Title: BIRC6 – Baculoviral IAP repeat containing 6 in Bos taurus

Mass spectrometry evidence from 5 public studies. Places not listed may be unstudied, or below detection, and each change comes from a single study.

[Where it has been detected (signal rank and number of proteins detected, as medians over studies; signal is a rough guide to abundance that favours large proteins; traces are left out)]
MDBK cells  no. 1400 of 3100 (1 study)
MDBK cells (Bos taurus with Caprine alphaherpesvirus 1)  no. 1500 of 3100 (1 study)
kidney  no. 2500 of 5200 (1 study)
granulosa cells  no. 2900 of 4100 (1 study)

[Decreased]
primary bovine myoblast lines derived from skeletal muscle and expanded in culture | conventional differentiation medium vs undifferentiated myoblasts in myoblast medium | 1.5x (n=2)

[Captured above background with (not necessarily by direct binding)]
immunoprecipitates from bovine testis | anti-alpha4s pull-down vs OX8 control antibody pull-down | 4.4x (n=4)